GILT1 – GILT-like protein 1 in Drosophila melanogaster

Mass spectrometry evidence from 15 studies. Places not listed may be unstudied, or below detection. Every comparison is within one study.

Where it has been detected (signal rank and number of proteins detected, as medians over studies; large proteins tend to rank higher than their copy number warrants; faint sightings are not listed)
- trachea — rank 90 of 700 (1 study)
- embryo — rank 330 of 1600 (1 study)
- head — rank 610 of 4600 (4 studies, 360 to 700)
- prepupa — rank 790 of 6900 (1 study)
- whole body — rank 960 of 4900 (2 studies, 810 to 1100)
- testis — rank 1100 of 5700 (1 study)
- male accessory gland — rank 700 of 1500 (1 study)
- female reproductive tract — rank 770 of 1700 (1 study)
- larva — rank 1600 of 5100 (2 studies, 870 to 2300)
- midgut — rank 1100 of 1900 (2 studies, 760 to 1500)
- preblastoderm embryo extract — rank 1300 of 2500 (1 study)
- flight muscle — rank 1300 of 2200 (1 study)
- S2R+ cells — rank 2700 of 4200 (1 study)